## Homo sapiens Cytoplasmic tRNA 2-thiolation protein 2 (CTU2)

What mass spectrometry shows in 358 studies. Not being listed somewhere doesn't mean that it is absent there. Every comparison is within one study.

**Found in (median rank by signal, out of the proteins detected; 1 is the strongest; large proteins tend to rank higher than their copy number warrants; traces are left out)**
- soleus muscle | no. 1200 of 5800 (1 study)
- colon cancer cells | no. 1500 of 6100 (1 study)
- imBMEP-A cells | no. 1400 of 3500 (1 study)
- HCT-15 cells | no. 2000 of 5900 (2 studies, 1800 to 2300)
- NCI-H929 cells | no. 2600 of 8500 (1 study)
- OPM-2 cells | no. 2500 of 8100 (1 study)
- K562 cells | no. 2300 of 6900 (19 studies, middle half 1900 to 2800)
- A673 cells | no. 2500 of 6300 (1 study)
- HCT116 cells | no. 2400 of 6000 (24 studies, middle half 2100 to 2700)
- MDA-MB-231-LM2 cells | no. 2400 of 5600 (1 study)
- EA.hy926 cells | no. 2900 of 7900 (2 studies, 2700 to 3000)
- lymphoma cell lines | no. 3200 of 9100 (1 study)
- JJN-3 cells | no. 3100 of 8400 (1 study)
- MelJuSo cells | no. 2800 of 6700 (1 study)
- Hs 578T cells | no. 2600 of 5500 (1 study)
- Ramos cells | no. 2900 of 6600 (3 studies, 2400 to 3600)
- UM-UC-3 cells | no. 2000 of 3100 (1 study)
- HL-60 cells | no. 2700 of 5600 (2 studies, 1500 to 3900)
- H1299 cells | no. 3100 of 7500 (2 studies, 2400 to 3800)
- H460 cells | no. 2900 of 6500 (1 study)
- LP-1 cells | no. 3300 of 8100 (1 study)
- TIG-3 cells | no. 3000 of 6700 (1 study)
- germinal vesicle oocytes | no. 2900 of 6000 (1 study)
- HMy2.C1R cells | no. 3300 of 7700 (1 study)
- OECM-1 cells | no. 3100 of 6700 (1 study)
- RKO cells | no. 2900 of 5900 (7 studies, 1000 to 3600)
- HT-29 cells | no. 3500 of 8300 (4 studies, 1900 to 5500)
- HFFF-TERT fibroblasts (Homo sapiens with Human betaherpesvirus 5) | no. 3400 of 7800 (1 study)
- T2 cells | no. 2600 of 4700 (1 study)
- A375 cells | no. 3400 of 8000 (5 studies, 3200 to 4200)
- HCCLM3 cells | no. 3000 of 5800 (1 study)
- trophectoderm-like cells | no. 3600 of 8600 (1 study)
- U937 cells | no. 3100 of 6400 (3 studies, 1400 to 3800)
- MOLM-13 cells | no. 3200 of 6600 (2 studies, 2500 to 3800)
- T-REx-293 cells | no. 3700 of 8900 (1 study)
- LNCaP AI cells | no. 3300 of 6700 (1 study)
- SW1463 cells | no. 3700 of 8600 (1 study)
- 1321N1 cells | no. 4200 of 11000 (1 study)
- brain microvascular endothelial cells | no. 3200 of 6300 (2 studies)
- umbilical vein endothelial cells | no. 3200 of 6200 (2 studies, 3100 to 3200)
- MCF-7 cells | no. 3500 of 7400 (13 studies, middle half 2800 to 4400)
- HUVEC-CS cells | no. 3100 of 5900 (1 study)
- HEK293T cells | no. 3500 of 7000 (21 studies, middle half 3000 to 4200)
- iPSC-derived neurons | no. 3800 of 8200 (2 studies, 2900 to 4600)
- ES-2 cells | no. 2900 of 4800 (1 study)
- T47D cells | no. 3300 of 6200 (2 studies, 2700 to 4000)
- MV4-11 cells | no. 3500 of 6700 (5 studies, 1600 to 3800)
- LS1034 cells | no. 3700 of 7900 (1 study)
- SUM159PT cells | no. 3200 of 5600 (5 studies, 2600 to 4300)
- Caco-2 cells | no. 3500 of 6800 (3 studies, 2700 to 4700)
- MOLT-4 cells | no. 3200 of 5600 (2 studies, 2600 to 3800)
- dermal microvascular endothelial cells | no. 3500 of 6700 (2 studies, 2700 to 4300)
- BT-474 cells | no. 3400 of 6100 (3 studies, 3100 to 5100)
- U2OS cells | no. 3700 of 7500 (8 studies, middle half 3100 to 4200)
- SK-BR-3 cells | no. 3200 of 5600 (1 study)
- HMC3 cells | no. 3900 of 8200 (1 study)
- VL-17A cells | no. 3400 of 6100 (1 study)
- HaCaT cells (Homo sapiens with Human alphaherpesvirus 1) | no. 3300 of 5800 (1 study)
- cancer cell lines | no. 3500 of 6600 (1 study)
- SaOS-2 cells | no. 3700 of 7000 (1 study)
- GSC456 glioblastoma stem cells | no. 3700 of 7000 (1 study)
- H441 cells | no. 3900 of 7700 (2 studies, 3800 to 4000)
- fibroblasts | no. 3800 of 7300 (1 study)
- BE(2)-C cells | no. 3800 of 7400 (1 study)
- 293T cells | no. 3900 of 7600 (1 study)
- 293T cells (Homo sapiens with Severe acute respiratory syndrome coronavirus 2) | no. 3900 of 7600 (1 study)
- U1 cells (Homo sapiens with Human immunodeficiency virus 1) | no. 3600 of 6400 (1 study)
- fibroblasts (Homo sapiens with Murine respirovirus) | no. 3800 of 7300 (1 study)
- hTERT RPE-1 cells | no. 4000 of 7800 (2 studies, 3600 to 4300)
- A549 cells | no. 3800 of 7300 (16 studies, middle half 3500 to 4400)
- HUVEC | no. 4200 of 8500 (3 studies, 4100 to 5500)
- Panc 10.05 cells | no. 3300 of 5500 (1 study)
- A549-ACE2 cells (Homo sapiens with Severe acute respiratory syndrome coronavirus 2) | no. 3600 of 6300 (1 study)
- SEM cells | no. 4100 of 8100 (1 study)
- LNCaP cells | no. 4000 of 7800 (2 studies, 4000 to 4100)
- HAP1 cells | no. 3900 of 7100 (9 studies, middle half 3200 to 4000)
- A549-hACE2 cells (Homo sapiens with Severe acute respiratory syndrome coronavirus 2) | no. 3800 of 6700 (1 study)
- HepG2 cells | no. 4100 of 8000 (10 studies, middle half 3400 to 4700)
- PC-3 cells | no. 4000 of 7500 (4 studies, 3600 to 4600)
- differentiated neural progenitor cells | no. 3600 of 5900 (1 study)
- MIA PaCa-2 cells | no. 3800 of 6800 (3 studies, 3700 to 4400)
- MEG-01 cells | no. 4000 of 7300 (2 studies, 3100 to 4800)
- Ewing sarcoma cells | no. 4000 of 7300 (1 study)
- HEK293 cells | no. 4000 of 7200 (20 studies, middle half 3100 to 4800)
- RPMI-8226 cells | no. 3700 of 6200 (2 studies, 3300 to 4100)
- DU145 cells | no. 3700 of 6200 (2 studies, 3600 to 3900)
- melanoma cells | no. 4100 of 7400 (1 study)
- brain endothelial cells | no. 4300 of 8500 (1 study)
- SW620 cells | no. 3900 of 6800 (3 studies, 3300 to 4400)
- LS180 cells | no. 4900 of 11000 (1 study)
- MDA-MB-231 cells | no. 3900 of 6600 (11 studies, middle half 3100 to 4300)
- A549-hACE2 cells | no. 3900 of 6700 (1 study)
- induced pluripotent stem cells | no. 4200 of 7900 (8 studies, middle half 2800 to 4900)
- NALM-6 cells | no. 4300 of 8100 (1 study)
- H4 cells | no. 3400 of 5100 (1 study)
- HEK293 Flp-In cells | no. 4400 of 8400 (1 study)
- SK-N-BE(2) cells | no. 4100 of 7600 (1 study)
- aortic endothelial cells | no. 4400 of 8600 (1 study)
- MM.1S cells | no. 4200 of 7600 (2 studies, 4000 to 4400)
- 2-cell embryo | no. 3800 of 6100 (1 study)
- iPSC-derived macrophages | no. 4600 of 9100 (1 study)
- mesenchymal stem cells | no. 4000 of 6900 (2 studies, 3600 to 4400)
- AML cells | no. 3800 of 6200 (2 studies, 3500 to 4100)
- medulloblastoma | no. 4400 of 8200 (1 study)
- PSN1 cells | no. 4600 of 8900 (1 study)
- U-87 MG cells | no. 4400 of 7900 (2 studies, 3700 to 5000)
- A549-ACE2 cells | no. 3900 of 6300 (1 study)
- medulloblastoma tumor | no. 4500 of 8300 (1 study)
- SNU-C5 cells (Homo sapiens with Escherichia coli) | no. 4700 of 9100 (1 study)
- GP2d cells | no. 3900 of 6200 (1 study)
- PANC-1 cells | no. 4600 of 8500 (2 studies, 4400 to 4700)
- cholangiocytes | no. 4300 of 7500 (1 study)
- SW480 cells | no. 4300 of 7400 (6 studies, 2800 to 5400)
- embryonic stem cells | no. 4200 of 7100 (2 studies, 4000 to 4300)
- QBI-293 cells | no. 4200 of 7000 (1 study)
- MCF10A cells | no. 4300 of 7400 (3 studies, 2900 to 5200)
- THP-1 cells | no. 3900 of 6200 (5 studies, 1800 to 4400)
- endothelial colony forming cells | no. 4600 of 8300 (1 study)
- SNU-C5 cells | no. 4500 of 8000 (1 study)
- glioblastoma cells | no. 4700 of 8700 (2 studies, 4500 to 4800)
- Flp-In 293 cells | no. 4400 of 7700 (1 study)
- placenta barrier model | no. 4300 of 7200 (1 study)
- SH-SY5Y cells | no. 4900 of 9400 (3 studies, 4100 to 5200)
- KM12C cells | no. 4100 of 6800 (1 study)
- JeKo-1 cells | no. 3700 of 5500 (1 study)
- MEL202 R625G-DEG cells | no. 4500 of 7900 (1 study)
- kidney endothelial cells | no. 4700 of 8500 (1 study)
- T-ALL cells | no. 4400 of 7500 (1 study)
- TEX cells | no. 4200 of 6800 (1 study)
- bone marrow mesenchymal stem cells | no. 4300 of 7100 (1 study)
- MDA-MB-468 cells | no. 4200 of 6700 (3 studies, 2800 to 5100)
- Huh7 cells (Homo sapiens with Severe acute respiratory syndrome coronavirus 2) | no. 4500 of 7600 (1 study)
- Huh7 cells | no. 4500 of 7600 (7 studies, 3500 to 5000)
- HFFF-TERT fibroblasts (Homo sapiens with human cytomegalovirus) | no. 3900 of 5800 (1 study)
- DLD-1 cells | no. 4900 of 8900 (3 studies, 3900 to 6100)
- HFFF2 cells | no. 4200 of 6700 (1 study)
- breast tumor | no. 4300 of 6700 (1 study)
- KBM-7 cells | no. 4500 of 7500 (1 study)
- cancer-associated fibroblasts | no. 4200 of 6400 (1 study)
- IMR-90 cells | no. 4500 of 7500 (1 study)
- giant cell tumor of bone cells | no. 4400 of 7000 (1 study)
- lung endothelial cells | no. 4800 of 8500 (1 study)
- Huh7 cells (Homo sapiens with MERS coronavirus) | no. 4400 of 6900 (1 study)
- colorectal cancer organoids | no. 4200 of 6200 (1 study)
- PL-21 cells | no. 4000 of 5700 (1 study)
- A2780 cells | no. 4600 of 7600 (2 studies, 4400 to 4800)
- KM12SM cells | no. 4300 of 6700 (1 study)
- prostate cancer cells | no. 5200 of 9600 (1 study)
- Huh7 cells (Homo sapiens with SARS coronavirus) | no. 4300 of 6500 (1 study)
- HFFF-TERT fibroblasts | no. 4400 of 6900 (2 studies, 4000 to 4900)
- NCI-H292 cells | no. 4100 of 6000 (1 study)
- OVCAR-8 cells | no. 4300 of 6300 (2 studies, 4200 to 4400)
- HT-1080 cells | no. 5000 of 8500 (2 studies, 4800 to 5200)
- Merkel cell carcinoma xenograft tumor (Homo sapiens with Mus musculus) | no. 5600 of 11000 (1 study)
- BJ-5ta cells | no. 4300 of 6400 (1 study)
- EBC-1 cells | no. 4500 of 7100 (1 study)
- KG-1 cells | no. 4200 of 6000 (1 study)
- iPSC-derived astrocytes | no. 4500 of 6900 (2 studies, 4300 to 4700)
- HFFF2 cells (Homo sapiens with Human betaherpesvirus 5) | no. 4500 of 6800 (1 study)
- Calu-3 cells (Homo sapiens with Severe acute respiratory syndrome coronavirus 2) | no. 4700 of 7400 (3 studies, 4000 to 5000)
- MD55A3 cells | no. 4800 of 7700 (1 study)
- OCI-Ly1 cells | no. 4900 of 7900 (1 study)
- blood outgrowth endothelial cells | no. 5000 of 8300 (1 study)
- Caco-2 cells (Homo sapiens with Severe acute respiratory syndrome coronavirus 2) | no. 4800 of 7400 (1 study)
- SK-MEL-147 cells | no. 4900 of 8000 (1 study)
- 22Rv1 cells | no. 4700 of 7300 (1 study)
- MFM223 and MDA-MB-231 cells | no. 4600 of 6900 (1 study)
- SK-MEL-2 cells | no. 5000 of 8000 (1 study)
- lentoid bodies | no. 5200 of 8700 (1 study)
- A-498 cells | no. 4800 of 7400 (1 study)
- cardiac endothelial cells | no. 5200 of 8400 (1 study)
- DAOY cells | no. 4700 of 7000 (1 study)
- RC-K8 cells | no. 5000 of 7800 (1 study)
- SK-MEL-28 cells | no. 5900 of 11000 (1 study)
- exocrine pancreas | no. 4700 of 6700 (1 study)
- NCI-H1975 cells | no. 5100 of 7900 (1 study)
- osteosarcoma cells | no. 4800 of 7100 (1 study)
- embryoid bodies | no. 5600 of 9500 (1 study)
- BLM cells | no. 5100 of 7700 (1 study)
- cultured cancer cells | no. 5300 of 8300 (1 study)
- urothelial cells | no. 5000 of 7500 (1 study)
- HaCaT cells | no. 5300 of 8400 (3 studies, 3500 to 5500)
- Jurkat cells | no. 5100 of 7600 (6 studies, 4100 to 5800)
- A549 cells (Homo sapiens with Influenza A virus) | no. 5400 of 8600 (3 studies, 3300 to 6000)
- urothelial cells (Homo sapiens with BK polyomavirus) | no. 5100 of 7500 (1 study)
- liver endothelial cells | no. 5500 of 8400 (1 study)
- NCI-H2030 cells | no. 5300 of 7900 (1 study)
- D283 Med cells | no. 5900 of 9600 (1 study)
- NCI-H660 cells | no. 5900 of 9500 (1 study)
- lung | no. 6200 of 9800 (2 studies, 5400 to 6900)
- iPSC-derived cardiomyocytes | no. 7200 of 11000 (1 study)
- colorectal tumor | no. 6800 of 10000 (1 study)

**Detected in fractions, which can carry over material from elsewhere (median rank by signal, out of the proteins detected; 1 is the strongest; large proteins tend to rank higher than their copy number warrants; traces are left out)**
- HEK293F cells, cytoplasm | no. 1100 of 5700 (1 study)
- fibroblasts, cytosol | no. 1600 of 6100 (1 study)
- fibroblasts, cytosol (Homo sapiens with Murine respirovirus) | no. 1600 of 5900 (1 study)
- IMR-90 cells, insoluble fraction | no. 1900 of 7300 (1 study)

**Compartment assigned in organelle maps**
- cytosol | U2OS cells, HEK293 cells, SGBS preadipocytes, A549 cells

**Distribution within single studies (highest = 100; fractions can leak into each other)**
- MCF7 cells 100, LCC2 cells 95, HCC1954 cells 82, HCC1937 cells 76, down to SK-BR-3 cells 50
- HCC1937 cells 100, MDA-MB-231 cells 88, MDA-MB-468 cells 76, BT-549 cells 63, down to SUM185PE cells 50
- RKO cells 100, HT-29 cells 47, induced pluripotent stem cells 41
- HCT116 cells 100, HEK293T cells 43, U2OS cells 41, RPE1 cells 27
- HuH-1 cells 100, HLF cells 91, HLE cells 81, Huh7 cells 81, down to SNU-182 cells 28
- K562 cells 100, SK-MEL-2 cells 34, MCF7 cells 33, SK-MEL-147 cells 32, down to LPS141 cells 19
- K562 cells 100, RKO cells 69, MCF7 cells 65, U2OS cells 55, down to HepG2 cells 2
- HuH-1 cells 100, HLF cells 90, PH5CH-LTm cells 82, HLE cells 81, down to SNU-182 cells 28
- K562 cells 100, NOMO-1 cells 40, MOLM-16 cells 39

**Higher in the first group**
- DZNep vs vehicle, mock-infected — human A549-ACE2 cells — quantified only in mock DZNep (n=4)
- EBV infection (2 days) vs uninfected — primary B cells isolated from human peripheral blood and cultured — 2.1-fold (n=3)
- EBV infection (4 days) vs uninfected — primary B cells isolated from human peripheral blood and cultured — 2.2-fold (n=3)
- EBV infection (7 days) vs uninfected — primary B cells isolated from human peripheral blood and cultured — 2-fold (n=3)
- EBV infection (14 days) vs uninfected — primary B cells isolated from human peripheral blood and cultured — 1.7-fold (n=3)
- EBV infection (28 days) vs uninfected — primary B cells isolated from human peripheral blood and cultured — 1.8-fold (n=3)
- SARS-CoV-2 infection (24 h) vs mock — human Calu-3 cells — 1.3-fold (n=3)
- iPSC 201B7 vs parental dermal fibroblasts — human induced pluripotent stem cells 201B7 vs human dermal fibroblasts HDF1388 in culture — 1.7-fold (n=3)
- chronic BRAF-inhibitor resistant vs parental, both DMSO-treated — human K029A melanoma cells — 1.4-fold (n=3)
- cisplatin-resistant vs cisplatin-sensitive — human MDA-MB-231 triple-negative breast cancer cells — quantified only in cisplatin resistant (n=3)
- doxycycline-induced CDS2 knockout vs DMSO vehicle — human MP41 uveal melanoma cells expressing Cas9 with a doxycycline-inducible CDS2 sgRNA — 1.6-fold (n=3)
- MZ1-resistant vs parental — human SUM159 breast cancer cells — 1.5-fold (n=4)
- SW620 vs SW480 cells — human SW620 colorectal adenocarcinoma cells vs human SW480 colorectal adenocarcinoma cells — 1.3-fold (n=3)

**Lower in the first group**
- PR8 wild-type influenza A virus infection vs mock — human A549 cells — 1.8-fold (n=6)
- PRDX6 knockdown vs control siRNA — human A549 lung carcinoma cells — quantified only in Control (n=3)
- cortical organoids (BrainPhys medium) vs undifferentiated iPSCs — 10-week cortical organoids differentiated from human induced pluripotent stem cells vs human induced pluripotent stem cells (UCLiOO017-A-1 line) — 2.1-fold (n=3)
- 14 days of differentiation (PBS) vs undifferentiated — human neural stem cells differentiated in culture for 14 days vs human neural stem cells in culture — 1.6-fold (n=3)
- YRDC knockdown vs control knockdown, both in high threonine medium — human GSC456 glioblastoma stem cells — 1.4-fold (n=4)
- gefitinib-resistant HCC827/GR vs parental HCC827 — human HCC827 lung adenocarcinoma cells — 1.6-fold (n=3)
- dTAG ligand treatment vs untreated — human HCT116 cells with dTAG-tagged Symplekin — 1.8-fold (n=4)
- COX6B1 knockout vs wild type — human HEK293 cells — 1.5-fold (n=3)
- ATP5F1B knockout vs wild type — human HEK293 cells — 1.9-fold (n=3)
- chronic heat stress 39 °C for 4 days vs 37 °C, wild type — human HEK293T cells — 1.7-fold (n=3)
- chronic heat stress 39 °C for 4 days vs 37 °C, Hsp90α knockout — human HEK293T cells — 1.9-fold (n=3)
- chronic heat stress 39 °C for 4 days vs 37 °C, Hsp90β knockout — human HEK293T cells — 1.6-fold (n=3)
- MG132 vs DMSO in complete medium — human HEK293T cells — 1.6-fold (n=4)
- day 7 vs day 0 of differentiation — human imBMEP-A immortalized bone marrow erythroid progenitor cells — 13-fold (n=8)
- induced hepatocytes vs iPSCs, both control — induced hepatocytes differentiated from human iPSCs in culture vs human induced pluripotent stem cells — quantified only in iPSC control (n=5)
- day 4 vs day 0 of neuronal differentiation — H9 human embryonic stem cells differentiating into induced neurons by NGN2 induction — 1.7-fold (n=2)
- day 6 vs day 0 of neuronal differentiation — H9 human embryonic stem cells differentiating into induced neurons by NGN2 induction — 2.3-fold (n=2)
- day 8 vs day 0 of neuronal differentiation — H9 human embryonic stem cells differentiating into induced neurons by NGN2 induction — 2.1-fold (n=2)
- day 10 vs day 0 of neuronal differentiation — H9 human embryonic stem cells differentiating into induced neurons by NGN2 induction — 2.7-fold (n=2)
- day 12 vs day 0 of neuronal differentiation — H9 human embryonic stem cells differentiating into induced neurons by NGN2 induction — 2.8-fold (n=2)
- day 7 of neuronal induction vs undifferentiated iPSCs — human iPSC-derived cells carrying doxycycline-inducible NGN2, cultured feeder-free — 2.3-fold (n=3)
- day 60 vs day 5 of maturation, cTnC D65A mutant — human iPSC-derived cardiomyocytes — quantified only in D65A day 5 (n=3)
- day 17 of differentiation vs day 0 — human induced pluripotent stem cells differentiated into keratinocytes in culture — 1.7-fold (n=5)
- day 3 of neuronal differentiation vs undifferentiated iPSCs — human KOLF2.1J iPSCs differentiated into neurons in culture — 1.6-fold (n=5)
- day 7 of neuronal differentiation vs undifferentiated iPSCs — human KOLF2.1J iPSCs differentiated into neurons in culture — 3.3-fold (n=5)
- day 10 of neuronal differentiation vs undifferentiated iPSCs — human KOLF2.1J iPSCs differentiated into neurons in culture — 3.2-fold (n=5)
- day 14 of neuronal differentiation vs undifferentiated iPSCs — human KOLF2.1J iPSCs differentiated into neurons in culture — 2.9-fold (n=5); this study has 2 more such comparisons
- day 5 vs day 0 of doxycycline-induced NGN3 differentiation — human NGN3-inducible iPSC-derived neurons (NGN3m line) differentiated in culture — quantified only in Day 0 (n=3)
- day 4 of differentiation vs day 0 iPSCs — human Ff-I01 iPSCs differentiated into hepatocyte-like cells in 2D culture — 1.5-fold (n=2)
- day 7 of differentiation vs day 0 iPSCs — human Ff-I01 iPSCs differentiated into hepatocyte-like cells in 2D culture — 2.2-fold (n=3)
- day 9 of differentiation vs day 0 iPSCs — human Ff-I01 iPSCs differentiated into hepatocyte-like cells in 2D culture — 2.1-fold (n=3)
- day 11 of differentiation vs day 0 iPSCs — human Ff-I01 iPSCs differentiated into hepatocyte-like cells in 2D culture — 2.7-fold (n=3); this study has 3 more such comparisons
- PMA vs untreated, in SNORD127-inactivated cells — human K562 cells with SNORD127 gene inactivated — 1.5-fold (n=3)
- imatinib-resistant ImR vs parental K562, both drug-free — human K562 chronic myeloid leukemia cells and their imatinib-resistant derivative ImR — 1.6-fold (n=4)
- differentiation day 1 (24 h) vs proliferating myoblasts (day -1) — immortalized human KM155C25 skeletal muscle satellite cells — 1.3-fold (n=3)
- differentiation day 2 (48 h) vs proliferating myoblasts (day -1) — immortalized human KM155C25 skeletal muscle satellite cells — 1.3-fold (n=3)
- 10 nM R1881 vs ethanol vehicle — human LNCaP cells grown in charcoal-stripped serum medium — 1.7-fold (n=3)
- day 15 of differentiation vs day 0, wild type — human LUHMES cells differentiated towards neurons in culture — 4.4-fold (n=3)
- palbociclib (7 days) vs DMSO, in serum-containing medium — human MDA-MB-231 breast cancer cells — 2.3-fold (n=2)
- palbociclib (7 days) vs DMSO, serum-free medium for the last 24 h — human MDA-MB-231 breast cancer cells — 1.7-fold (n=3)
- JPH203 vs untreated — human MIA PaCa-2 pancreatic cancer cells — 1.5-fold (n=3)
- RMC-7977 (168 h) vs DMSO — human PANC-1 pancreatic cancer cells — 1.7-fold (n=3)
- 5 uM brequinar (24 h) vs DMSO — human PaTu-8902 pancreatic cancer cells — 1.5-fold (n=3)
- day 3 vs day 0 of neuronal induction, 2D culture — human ReNcell neural stem cells differentiated into neurons — 1.6-fold (n=2)
- day 8 vs day 0 of neuronal induction, 2D culture — human ReNcell neural stem cells differentiated into neurons — 1.7-fold (n=2)
- day 18 vs day 0 of neuronal induction, 3D culture — human ReNcell neural stem cells differentiated into neurons — 1.4-fold (n=2)
- palbociclib 6 days vs 2 days — human RPE1 cells arrested in G1 with palbociclib — 1.7-fold (n=3)
- palbociclib alone (enlarged) vs palbociclib plus Torin1 for 6 days — human RPE1 cells arrested in G1 with palbociclib — 1.5-fold (n=3)
- hypoxia vs normoxia, both at pH 7.4 — human SW1222 colorectal cancer cells — 1.7-fold (n=3)
- PMA-differentiated M0 macrophages vs undifferentiated THP-1 monocytes — PMA-differentiated human THP-1 macrophages vs human THP-1 cells — 1.7-fold (n=3)
- DON plus prostratin vs untreated — human U1 promonocytic cells latently infected with HIV-1 — 1.3-fold (n=3)
- temozolomide for 6 days vs untreated — human U251 glioblastoma cells under continuous temozolomide treatment — 2-fold (n=5)
- temozolomide for 10 days vs untreated — human U251 glioblastoma cells under continuous temozolomide treatment — 1.8-fold (n=5)
- oscillatory shear stress vs static — human umbilical vein endothelial cells (HUVEC) cultured under flow or static conditions — 1.5-fold (n=4)

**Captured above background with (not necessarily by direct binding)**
- RAF1 catalytic domain-TurboID vs GFP-TurboID, both in full medium — streptavidin pull-downs of biotinylated proteins from human cells with doxycycline-inducible TurboID fusions — 2.5-fold (n=3)
- RAF1 catalytic domain-TurboID vs GFP-TurboID, both serum starved for 20 h — streptavidin pull-downs of biotinylated proteins from human cells with doxycycline-inducible TurboID fusions — 2.1-fold (n=3)
- RAF1 catalytic domain-TurboID vs GFP-TurboID, both amino acid starved for 30 min — streptavidin pull-downs of biotinylated proteins from human cells with doxycycline-inducible TurboID fusions — 2.4-fold (n=3)
- TOM20-miniTurbo BioID vs CPT1A-miniTurbo BioID control — streptavidin pull-downs of biotinylated proteins from human HCT116 cells expressing endogenous miniTurbo fusions — 2.3-fold (n=2)
- HA-miniTurboID-DPP9 S730A pull-down vs cells without bait, both with thapsigargin — streptavidin pull-downs of biotinylated proteins from human HEK293 DPP9 knockout Flp-In T-REx cells — quantified only in mTB-DPP9 S730A bait (n=2)
- GFP-TRIB2 pull-down vs GFP alone — anti-GFP pull-downs from human HEK293T cells transiently expressing GFP-fusion proteins — quantified only in TRIB2 (n=3)
- miniTurbo-mCherry-p62 proximity labelling vs mCherry-p62 without miniTurbo — streptavidin pull-downs of biotinylated proteins from human RPE1 cells stably expressing mCherry-p62 — 2.2-fold (n=4)

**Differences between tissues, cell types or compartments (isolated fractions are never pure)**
- late vs early endosomes, infected without amphotericin B — Homo sapiens A549 cells — 1.7-fold higher (n=3)
- nucleus vs cytosol, resting cells — Homo sapiens CD4+ T cells — 5.8-fold lower (n=3)
- membrane/organelle fraction vs cytosol, resting cells — Homo sapiens CD4+ T cells — 3.8-fold lower (n=3)
- HCT116 vs HCT15 cells, both with BSA vehicle — Homo sapiens — 2.8-fold higher (n=6)
- nuclear fraction vs cytoplasmic fraction — Homo sapiens HEK293F cells — quantified only in cytoplasm input (n=4)
- RKO cells vs iPSCs — Homo sapiens — 2.4-fold higher (n=3)

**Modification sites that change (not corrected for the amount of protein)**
- S419 phosphorylation (Q2VPK5): 30 min anti-IgM stimulation vs unstimulated, both with DMSO solvent — human BL-2 Burkitt lymphoma cells — 1.4-fold higher (n=2)
- S419 phosphorylation (Q2VPK5): 10% serum (10 min) vs untreated — human DLD-1 cells — 1.5-fold higher (n=4)
- S419 phosphorylation (Q2VPK5): vvDD-IL2 vaccinia virus infection vs mock — human PANC-1 pancreatic carcinoma cells — 1.3-fold higher (n=4)
- S508 phosphorylation (Q2VPK5): USP7 inhibitor (2 h) vs untreated — human retinal pigment epithelial cells — 1.4-fold lower (n=3)
- S508 phosphorylation (Q2VPK5): USP7 inhibitor (4 h) vs untreated — human retinal pigment epithelial cells — 1.3-fold lower (n=2)
- S508 phosphorylation (Q2VPK5): DYRK1B-SFB overexpression (doxycycline, 36 h) vs DYRK1B control line — human RPE1 epithelial cells — 1.4-fold lower (n=2)
- S508 phosphorylation (Q2VPK5): DYRK1A(WT)-SFB overexpression vs parental — human RPE-1 retinal pigment epithelial cells — 1.7-fold lower (n=4)
- T428 phosphorylation (Q2VPK5): 10% serum (10 min) vs untreated — human DLD-1 cells — 6.3-fold lower (n=4)